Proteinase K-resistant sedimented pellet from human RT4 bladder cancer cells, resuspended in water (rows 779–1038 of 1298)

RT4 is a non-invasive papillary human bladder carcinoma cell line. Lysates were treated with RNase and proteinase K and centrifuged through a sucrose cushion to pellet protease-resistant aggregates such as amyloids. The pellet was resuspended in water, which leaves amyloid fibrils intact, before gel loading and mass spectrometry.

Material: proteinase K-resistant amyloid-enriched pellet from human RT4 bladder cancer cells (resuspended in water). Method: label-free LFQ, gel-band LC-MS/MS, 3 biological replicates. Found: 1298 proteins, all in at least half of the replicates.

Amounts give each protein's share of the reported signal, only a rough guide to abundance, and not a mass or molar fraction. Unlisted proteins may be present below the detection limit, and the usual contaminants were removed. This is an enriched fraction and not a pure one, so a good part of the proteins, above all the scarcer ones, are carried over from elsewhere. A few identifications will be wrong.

| Rank | Gene | Protein id | Abundance (ppm) | Found in | Known location |
| --- | --- | --- | --- | --- | --- |
| 779 | HSPBP1 | Q9NZL4 | 120 | 3/3 |  |
| 780 | FBXO21 | O94952 | 120 | 3/3 |  |
| 781 | SESN2 | P58004 | 120 | 2/3 | cytoplasm |
| 782 | MRI1 | Q9BV20 | 120 | 3/3 | nucleus and cytoplasm |
| 783 | ERLIN2/ERLIN1 | O94905 | 120 | 3/3 | endoplasmic reticulum |
| 784 | KDELR2 | P33947 | 120 | 3/3 | endoplasmic reticulum and Golgi |
| 785 | CDK2/CDK3 | P24941 | 120 | 3/3 | cytoplasm and cytoskeleton |
| 786 | TMEM184B | Q9Y519 | 120 | 3/3 | membrane |
| 787 | RPS17 | P08708 | 120 | 2/3 | cytoplasm and nucleus |
| 788 | SART3 | Q15020 | 120 | 3/3 | nucleus and nucleoplasm |
| 789 | SLC29A3 | Q9BZD2 | 120 | 3/3 | lysosome and late endosome membrane |
| 790 | PSMC4 | P43686 | 120 | 3/3 | cytoplasm and nucleus |
| 791 | SQSTM1 | Q13501 | 120 | 3/3 | cytoplasmic vesicle and autophagosome |
| 792 | PRKAG1 | P54619 | 120 | 3/3 |  |
| 793 | CCNK | O75909 | 120 | 3/3 | nucleus |
| 794 | SLC44A1 | Q8WWI5 | 120 | 3/3 | cell membrane and mitochondrion |
| 795 | TRMT112 | Q9UI30 | 120 | 3/3 | nucleus and nucleoplasm |
| 796 | PDE12 | Q6L8Q7 | 120 | 3/3 | mitochondrion |
| 797 | SCARB1 | Q8WTV0 | 120 | 3/3 | cell membrane and membrane |
| 798 | RPS14 | P62263 | 120 | 3/3 | cytoplasm and nucleus |
| 799 | PREB | Q9HCU5 | 120 | 3/3 | endoplasmic reticulum and nucleus |
| 800 | RPL22 | P35268 | 120 | 3/3 | cytoplasm |
| 801 | MRPS27 | Q92552 | 120 | 3/3 | cytoplasm and mitochondrion |
| 802 | TMEM70 | Q9BUB7 | 120 | 3/3 | mitochondrion |
| 803 | GBA1 | P04062 | 120 | 3/3 | lysosome |
| 804 | SDR39U1 | Q9NRG7 | 120 | 3/3 |  |
| 805 | SPAG9 | O60271 | 120 | 3/3 | cytoplasm and perinuclear region |
| 806 | M6PR | P20645 | 120 | 3/3 | lysosome |
| 807 | NMD3 | Q96D46 | 110 | 3/3 | cytoplasm and nucleus |
| 808 | ABCE1 | P61221 | 110 | 3/3 | cytoplasm and mitochondrion |
| 809 | RGS3 | P49796 | 110 | 3/3 | cytoplasm and nucleus |
| 810 | PKN2 | Q16513 | 110 | 3/3 | cytoplasm and nucleus |
| 811 | AP3B2 | Q13367 | 110 | 3/3 | cytoplasmic vesicle and clathrin-coated vesicle membrane |
| 812 | EIF2B4 | Q9UI10 | 110 | 3/3 | cytoplasm and cytosol |
| 813 | RDH11 | Q8TC12 | 110 | 3/3 | endoplasmic reticulum |
| 814 | TSPAN15 | O95858 | 110 | 3/3 | cell membrane and late endosome membrane |
| 815 | SUCLA2 | Q9P2R7 | 110 | 3/3 | mitochondrion |
| 816 | AP4E1 | Q9UPM8 | 110 | 3/3 | Golgi |
| 817 | CDC23 | Q9UJX2 | 110 | 3/3 |  |
| 818 | DNAJA3 | Q96EY1 | 110 | 3/3 | mitochondrion and cytoplasm |
| 819 | GBE1 | Q04446 | 110 | 3/3 |  |
| 820 | FIBP | O43427 | 110 | 3/3 | nucleus and endomembrane system |
| 821 | GLMN | Q92990 | 110 | 3/3 |  |
| 822 | CCT7 | Q99832 | 110 | 3/3 | cytoplasm |
| 823 | CLPTM1 | O96005 | 110 | 3/3 | membrane |
| 824 | PCBP1 | Q15365 | 110 | 3/3 | nucleus and cytoplasm |
| 825 | SYVN1 | Q86TM6 | 110 | 3/3 | endoplasmic reticulum |
| 826 | SSH3 | Q8TE77 | 110 | 3/3 | cytoplasm and cytoskeleton |
| 827 | ASNS | P08243 | 110 | 3/3 |  |
| 828 | SERPINB6 | P35237 | 110 | 3/3 | cytoplasm |
| 829 | COPB2 | P35606 | 110 | 3/3 | cytoplasm and cytosol |
| 830 | GTF2I | P78347 | 110 | 3/3 | cytoplasm and nucleus |
| 831 | PRPS1 | P60891 | 110 | 3/3 |  |
| 832 | RPP38 | P78345 | 110 | 3/3 | nucleus and nucleolus |
| 833 | PDIA3 | P30101 | 100 | 3/3 | endoplasmic reticulum and melanosome |
| 834 | IFIT5 | Q13325 | 100 | 3/3 | cell projection and ruffle membrane |
| 835 | IDH3G | P51553 | 100 | 3/3 | mitochondrion |
| 836 | AP5Z1 | O43299 | 100 | 3/3 | cytoplasm and nucleus |
| 837 | MVP | Q14764 | 100 | 3/3 | cytoplasm and nucleus |
| 838 | CEACAM1 | P13688 | 100 | 3/3 | cell membrane and lateral cell membrane |
| 839 | NUP107 | P57740 | 100 | 3/3 | nucleus and nuclear pore complex |
| 840 | EIF2S2 | P20042 | 100 | 2/3 | cytoplasm and cytosol |
| 841 | ALG6 | Q9Y672 | 100 | 3/3 | endoplasmic reticulum |
| 842 | ERGIC2 | Q96RQ1 | 100 | 3/3 | endoplasmic reticulum and Golgi |
| 843 | TUT7 | Q5VYS8 | 100 | 3/3 | cytoplasm |
| 844 | APOBEC3C | Q9NRW3 | 100 | 3/3 | nucleus and cytoplasm |
| 845 | MTCH2 | Q9Y6C9 | 100 | 3/3 | mitochondrion |
| 846 | ANXA7 | P20073 | 100 | 3/3 |  |
| 847 | ARHGAP27 | Q6ZUM4 | 100 | 3/3 | cytoplasm and membrane |
| 848 | DHX37 | Q8IY37 | 100 | 3/3 | nucleus and nucleolus |
| 849 | CYP4F11/CYP4F3/CYP4F2/… | Q9HBI6 | 100 | 3/3 | endoplasmic reticulum and microsome membrane |
| 850 | PBDC1 | Q9BVG4 | 100 | 3/3 |  |
| 851 | SEC11A | P67812 | 100 | 3/3 | endoplasmic reticulum |
| 852 | MYL6 | P60660 | 100 | 3/3 |  |
| 853 | SBF1 | O95248 | 100 | 3/3 | cytoplasm and perinuclear region |
| 854 | ETF1 | P62495 | 99 | 3/3 | cytoplasm |
| 855 | DNAJA1 | P31689 | 99 | 3/3 | membrane and cytoplasm |
| 856 | NAA30 | Q147X3 | 99 | 3/3 | cytoplasm and nucleus |
| 857 | MOSPD2 | Q8NHP6 | 99 | 3/3 | endoplasmic reticulum |
| 858 | HIP1R | O75146 | 99 | 3/3 | cytoplasm and perinuclear region |
| 859 | MCM4 | P33991 | 99 | 3/3 | nucleus and chromosome |
| 860 | UBXN6 | Q9BZV1 | 99 | 3/3 | cytoplasm and cytosol |
| 861 | CDC42 | P60953 | 98 | 3/3 | cell membrane and cytoplasm |
| 862 | MCCC2 | Q9HCC0 | 98 | 3/3 | mitochondrion |
| 863 | NONO | Q15233 | 97 | 2/3 | nucleus and nucleolus |
| 864 | MARK2 | Q7KZI7 | 97 | 3/3 | cell membrane and cytoplasm |
| 865 | VWA8 | A3KMH1 | 97 | 3/3 | mitochondrion and peroxisome |
| 866 | CFAP20 | Q9Y6A4 | 96 | 2/3 | nucleus and cytoplasm |
| 867 | PRKCD | Q05655 | 96 | 3/3 | cytoplasm and perinuclear region |
| 868 | GNL3 | Q9BVP2 | 96 | 3/3 | nucleus and nucleolus |
| 869 | MAP1S | Q66K74 | 96 | 3/3 | nucleus and cytoplasm |
| 870 | FASTKD2 | Q9NYY8 | 96 | 3/3 | mitochondrion |
| 871 | SLC27A2 | O14975 | 95 | 3/3 | endoplasmic reticulum and peroxisome |
| 872 | CNOT11 | Q9UKZ1 | 95 | 3/3 | cytoplasm and nucleus |
| 873 | TMX3 | Q96JJ7 | 95 | 3/3 | endoplasmic reticulum |
| 874 | GSTO1 | P78417 | 94 | 3/3 | cytoplasm and cytosol |
| 875 | P4HB | P07237 | 94 | 3/3 | endoplasmic reticulum and melanosome |
| 876 | EPM2AIP1 | Q7L775 | 94 | 3/3 | endoplasmic reticulum |
| 877 | FBXL18 | Q96ME1 | 93 | 3/3 |  |
| 878 | NCAPG | Q9BPX3 | 93 | 3/3 | nucleus and cytoplasm |
| 879 | ARMH3 | Q5T2E6 | 93 | 3/3 | Golgi and cytoplasm |
| 880 | ATM | Q13315 | 93 | 3/3 | nucleus and cytoplasmic vesicle |
| 881 | MAP3K5 | Q99683 | 93 | 3/3 | cytoplasm and endoplasmic reticulum |
| 882 | DCAF1 | Q9Y4B6 | 93 | 3/3 | cytoplasm and nucleus |
| 883 | RSF1 | Q96T23 | 93 | 3/3 | nucleus |
| 884 | NDUFA13 | Q9P0J0 | 92 | 3/3 | mitochondrion and nucleus |
| 885 | MMUT | P22033 | 92 | 3/3 | mitochondrion and cytoplasm |
| 886 | CCDC47 | Q96A33 | 92 | 3/3 | endoplasmic reticulum and rough endoplasmic reticulum membrane |
| 887 | CARMIL1 | Q5VZK9 | 92 | 3/3 | cytoplasm and cytoskeleton |
| 888 | SRP68 | Q9UHB9 | 92 | 3/3 | cytoplasm and nucleus |
| 889 | AIFM1 | O95831 | 92 | 3/3 | mitochondrion and cytoplasm |
| 890 | MAPK3 | P27361 | 92 | 3/3 | cytoplasm and nucleus |
| 891 | SWAP70 | Q9UH65 | 91 | 2/3 | cytoplasm and cell membrane |
| 892 | TNS3 | Q68CZ2 | 91 | 3/3 | cell junction and focal adhesion |
| 893 | NELFCD | Q8IXH7 | 91 | 3/3 | nucleus |
| 894 | ACTN4 | O43707 | 91 | 3/3 | nucleus and cytoplasm |
| 895 | DOLPP1 | Q86YN1 | 91 | 3/3 | endoplasmic reticulum |
| 896 | DENND4C | Q5VZ89 | 91 | 3/3 | cytoplasmic vesicle membrane and cell membrane |
| 897 | GSK3A | P49840 | 91 | 3/3 |  |
| 898 | RIC8A | Q9NPQ8 | 91 | 3/3 | cytoplasm and cell cortex |
| 899 | ENO1 | P06733 | 90 | 3/3 | cytoplasm and cell membrane |
| 900 | SCYL2 | Q6P3W7 | 90 | 3/3 | cytoplasmic vesicle and clathrin-coated vesicle |
| 901 | SLC12A4/SLC12A6 | Q9UP95 | 90 | 3/3 | cell membrane |
| 902 | SLC7A11 | Q9UPY5 | 90 | 3/3 | cell membrane and cell projection |
| 903 | TMED5 | Q9Y3A6 | 89 | 3/3 | endoplasmic reticulum and Golgi |
| 904 | SUPV3L1 | Q8IYB8 | 89 | 3/3 | nucleus and mitochondrion |
| 905 | PSMA2 | P25787 | 89 | 3/3 | cytoplasm and nucleus |
| 906 | SYNE2 | Q8WXH0 | 89 | 3/3 | nucleus and sarcoplasmic reticulum membrane |
| 907 | PITPNB | P48739 | 89 | 3/3 | Golgi and endoplasmic reticulum |
| 908 | PSMA6 | P60900 | 88 | 3/3 | cytoplasm and nucleus |
| 909 | VPS52 | Q8N1B4 | 88 | 3/3 | Golgi and endosome membrane |
| 910 | GBP2/GBP3 | P32456 | 88 | 3/3 | cytoplasmic vesicle membrane and Golgi |
| 911 | TARS1 | P26639 | 87 | 3/3 | cytoplasm |
| 912 | PPP2R5D/PPP2R5C | Q14738 | 87 | 3/3 | cytoplasm and nucleus |
| 913 | SPCS2 | Q15005 | 86 | 2/3 | endoplasmic reticulum |
| 914 | SQOR | Q9Y6N5 | 86 | 2/3 | mitochondrion |
| 915 | SLC16A1 | P53985 | 86 | 2/3 | cell membrane and basolateral cell membrane |
| 916 | TELO2 | Q9Y4R8 | 85 | 3/3 | cytoplasm and membrane |
| 917 | D2HGDH | Q8N465 | 85 | 3/3 | mitochondrion |
| 918 | SEC23IP | Q9Y6Y8 | 85 | 3/3 | cytoplasmic vesicle and copii-coated vesicle membrane |
| 919 | TMEM205 | Q6UW68 | 84 | 3/3 | membrane |
| 920 | EARS2 | Q5JPH6 | 84 | 2/3 | mitochondrion |
| 921 | INTS4 | Q96HW7 | 84 | 3/3 | nucleus and cytoplasm |
| 922 | ATP8B1 | O43520 | 84 | 3/3 | cell membrane and apical cell membrane |
| 923 | MRPL50 | Q8N5N7 | 83 | 3/3 | mitochondrion |
| 924 | SLC16A7 | O60669 | 83 | 2/3 | cell membrane and basolateral cell membrane |
| 925 | PELO | Q9BRX2 | 83 | 3/3 | cytoplasm |
| 926 | TRIP12 | Q14669 | 83 | 3/3 | nucleus and nucleoplasm |
| 927 | CMTR2 | Q8IYT2 | 83 | 3/3 | nucleus and cytoplasm |
| 928 | MCCC1 | Q96RQ3 | 83 | 3/3 | mitochondrion |
| 929 | ASCC2 | Q9H1I8 | 83 | 3/3 | nucleus |
| 930 | AQR | O60306 | 82 | 3/3 | nucleus and nucleoplasm |
| 931 | SEL1L | Q9UBV2 | 82 | 3/3 | endoplasmic reticulum |
| 932 | ARF6 | P62330 | 82 | 3/3 | cytoplasm and cytosol |
| 933 | DHX30 | Q7L2E3 | 82 | 3/3 | cytoplasm and mitochondrion |
| 934 | PRDX2 | P32119 | 81 | 3/3 | cytoplasm |
| 935 | YWHAE | P62258 | 81 | 3/3 | nucleus and cytoplasm |
| 936 | MALT1 | Q9UDY8 | 81 | 3/3 | cytoplasm and perinuclear region |
| 937 | PGM1 | P36871 | 81 | 3/3 | cytoplasm |
| 938 | SLC2A1 | P11166 | 81 | 3/3 | cell membrane and melanosome |
| 939 | TMEM30A/TMEM30B | Q9NV96 | 80 | 3/3 | membrane and cell membrane |
| 940 | TBK1 | Q9UHD2 | 80 | 3/3 | cytoplasm |
| 941 | XRN1 | Q8IZH2 | 80 | 3/3 | cytoplasm |
| 942 | SCARB2 | Q14108 | 80 | 3/3 | lysosome |
| 943 | VCL | P18206 | 79 | 3/3 | cell membrane and cell junction |
| 944 | EXOC6 | Q8TAG9 | 79 | 3/3 | cytoplasm and perinuclear region |
| 945 | CUL2 | Q13617 | 79 | 3/3 | nucleus |
| 946 | SSR4 | P51571 | 79 | 3/3 | endoplasmic reticulum |
| 947 | PANK4 | Q9NVE7 | 78 | 3/3 | cytoplasm |
| 948 | DHX40 | Q8IX18 | 78 | 3/3 |  |
| 949 | SCPEP1 | Q9HB40 | 78 | 3/3 | secreted |
| 950 | VPS33A | Q96AX1 | 78 | 3/3 | cytoplasmic vesicle and late endosome membrane |
| 951 | POLR1A | O95602 | 78 | 3/3 | nucleus and nucleolus |
| 952 | CYP4B1 | P13584 | 77 | 3/3 | endoplasmic reticulum and microsome membrane |
| 953 | RCN1 | Q15293 | 77 | 3/3 | endoplasmic reticulum |
| 954 | ALG12 | Q9BV10 | 77 | 3/3 | endoplasmic reticulum |
| 955 | NAGK | Q9UJ70 | 77 | 3/3 |  |
| 956 | RAB6A/RAB6B | P20340 | 76 | 3/3 | Golgi and cytoplasmic vesicle |
| 957 | RABGAP1 | Q9Y3P9 | 76 | 3/3 | cytoplasm and cytosol |
| 958 | HEATR5B | Q9P2D3 | 76 | 2/3 | cytoplasm and perinuclear region |
| 959 | LSM1 | O15116 | 76 | 3/3 | cytoplasm and p-body |
| 960 | SNX8 | Q9Y5X2 | 76 | 3/3 | early endosome membrane |
| 961 | SRSF3 | P84103 | 76 | 2/3 | nucleus and cytoplasm |
| 962 | NBEAL1 | Q6ZS30 | 75 | 3/3 |  |
| 963 | RPS21 | P63220 | 75 | 3/3 | cytoplasm and cytosol |
| 964 | ATG7 | O95352 | 75 | 3/3 | cytoplasm and preautophagosomal structure |
| 965 | DOP1B | Q9Y3R5 | 75 | 3/3 | early endosome membrane and Golgi |
| 966 | API5 | Q9BZZ5 | 75 | 3/3 | nucleus and cytoplasm |
| 967 | DYNC1LI2 | O43237 | 75 | 3/3 | cytoplasm and cytoskeleton |
| 968 | PTCD3 | Q96EY7 | 75 | 3/3 | mitochondrion |
| 969 | ABCF3 | Q9NUQ8 | 74 | 3/3 |  |
| 970 | KDSR | Q06136 | 74 | 3/3 | endoplasmic reticulum |
| 971 | MTREX | P42285 | 74 | 3/3 | nucleus and nucleoplasm |
| 972 | SIGMAR1 | Q99720 | 74 | 3/3 | nucleus and cytoplasmic vesicle |
| 973 | NCAPD2 | Q15021 | 74 | 3/3 | nucleus and cytoplasm |
| 974 | UBR5 | O95071 | 74 | 3/3 | nucleus and cytoplasm |
| 975 | SNRPN/SNRPB | P63162 | 74 | 3/3 | nucleus |
| 976 | CD276 | Q5ZPR3 | 73 | 3/3 | membrane |
| 977 | PSMB3 | P49720 | 73 | 3/3 | cytoplasm and nucleus |
| 978 | SNX2 | O60749 | 73 | 3/3 | early endosome membrane and cell projection |
| 979 | SAMD9 | Q5K651 | 73 | 3/3 | cytoplasm |
| 980 | NAPA | P54920 | 73 | 3/3 | cell membrane |
| 981 | BLVRA | P53004 | 73 | 3/3 | cytoplasm and cytosol |
| 982 | LARP1/LARP1B | Q6PKG0 | 72 | 3/3 | cytoplasm and cytoplasmic granule |
| 983 | CYRIA | Q9H0Q0 | 72 | 3/3 | membrane |
| 984 | HK2 | P52789 | 72 | 3/3 | mitochondrion and cytoplasm |
| 985 | PPIA | P62937 | 72 | 3/3 | cytoplasm and secreted |
| 986 | PPP6C | O00743 | 72 | 3/3 | mitochondrion and cytoplasm |
| 987 | PSAT1 | Q9Y617 | 72 | 3/3 |  |
| 988 | ITGA6 | P23229 | 71 | 3/3 | cell membrane |
| 989 | AIG1 | Q9NVV5 | 71 | 2/3 | cell membrane |
| 990 | GALC | P54803 | 71 | 3/3 | lysosome |
| 991 | PNPLA6 | Q8IY17 | 71 | 3/3 | endoplasmic reticulum |
| 992 | UPF1 | Q92900 | 70 | 3/3 | cytoplasm and p-body |
| 993 | KYAT3 | Q6YP21 | 70 | 3/3 |  |
| 994 | DHRS7 | Q9Y394 | 70 | 3/3 | endoplasmic reticulum |
| 995 | VPS53 | Q5VIR6 | 70 | 3/3 | Golgi and endosome membrane |
| 996 | VAC14 | Q08AM6 | 69 | 3/3 | endosome membrane and microsome membrane |
| 997 | EDC4 | Q6P2E9 | 69 | 3/3 | cytoplasm and p-body |
| 998 | ARIH1 | Q9Y4X5 | 69 | 3/3 | cytoplasm and nucleus |
| 999 | ZZEF1 | O43149 | 68 | 3/3 |  |
| 1000 | UPF2 | Q9HAU5 | 68 | 3/3 | cytoplasm and perinuclear region |
| 1001 | INTS7 | Q9NVH2 | 68 | 3/3 | nucleus and chromosome |
| 1002 | ABRAXAS2 | Q15018 | 67 | 3/3 | cytoplasm and nucleus |
| 1003 | SEC23A | Q15436 | 67 | 3/3 | cytoplasmic vesicle and copii-coated vesicle membrane |
| 1004 | PNKD | Q8N490 | 66 | 3/3 | cell membrane and mitochondrion |
| 1005 | BRAT1 | Q6PJG6 | 66 | 3/3 | nucleus and cytoplasm |
| 1006 | PARP9 | Q8IXQ6 | 66 | 3/3 | cytoplasm and cytosol |
| 1007 | ATP6V1B2 | P21281 | 65 | 3/3 | apical cell membrane and melanosome |
| 1008 | LGALS3 | P17931 | 65 | 3/3 | cytoplasm and nucleus |
| 1009 | SLC25A1 | P53007 | 65 | 3/3 | mitochondrion |
| 1010 | NUP205 | Q92621 | 64 | 3/3 | nucleus and nuclear pore complex |
| 1011 | LPCAT2 | Q7L5N7 | 64 | 3/3 | endoplasmic reticulum and Golgi |
| 1012 | MFSD10 | Q14728 | 64 | 3/3 | nucleus and cell membrane |
| 1013 | PARP14 | Q460N5 | 64 | 3/3 | nucleus and cytoplasm |
| 1014 | EZR | P15311 | 64 | 3/3 | apical cell membrane and cell projection |
| 1015 | TMEM259 | Q4ZIN3 | 63 | 3/3 | endoplasmic reticulum |
| 1016 | SSR1 | P43307 | 63 | 3/3 | endoplasmic reticulum |
| 1017 | MRPS5 | P82675 | 63 | 3/3 | mitochondrion |
| 1018 | CUL1 | Q13616 | 62 | 3/3 |  |
| 1019 | AIMP1 | Q12904 | 62 | 3/3 | nucleus and cytoplasm |
| 1020 | GTDC1 | Q4AE62 | 62 | 2/3 | cytoplasm and nucleus |
| 1021 | NXN | Q6DKJ4 | 62 | 3/3 | cytoplasm and cytosol |
| 1022 | GOT2 | P00505 | 62 | 3/3 | mitochondrion and cell membrane |
| 1023 | KIFAP3 | Q92845 | 61 | 3/3 |  |
| 1024 | SBNO1 | A3KN83 | 61 | 3/3 | nucleus |
| 1025 | GTF2H4 | Q92759 | 61 | 2/3 | nucleus |
| 1026 | LAMA5 | O15230 | 61 | 3/3 | secreted and extracellular space |
| 1027 | PSMD7 | P51665 | 61 | 3/3 |  |
| 1028 | AZGP1 | P25311 | 60 | 3/3 | secreted |
| 1029 | PDXDC2P/PDXDC1 | Q6P474 | 60 | 3/3 |  |
| 1030 | SAR1A/SAR1B | Q9NR31 | 60 | 3/3 | endoplasmic reticulum and Golgi |
| 1031 | CTNNB1 | P35222 | 60 | 3/3 | cytoplasm and nucleus |
| 1032 | WDR6 | Q9NNW5 | 60 | 2/3 | cytoplasm |
| 1033 | ACOT1/ACOT2 | Q86TX2 | 59 | 3/3 | cytoplasm and cytosol |
| 1034 | INSR | P06213 | 59 | 2/3 | cell membrane and late endosome |
| 1035 | HNRNPU | Q00839 | 59 | 2/3 | nucleus and chromosome |
| 1036 | PEA15 | Q15121 | 59 | 3/3 | cytoplasm |
| 1037 | PRDX3 | P30048 | 59 | 3/3 | mitochondrion and cytoplasm |
| 1038 | HTRA2 | O43464 | 59 | 3/3 | mitochondrion and endoplasmic reticulum |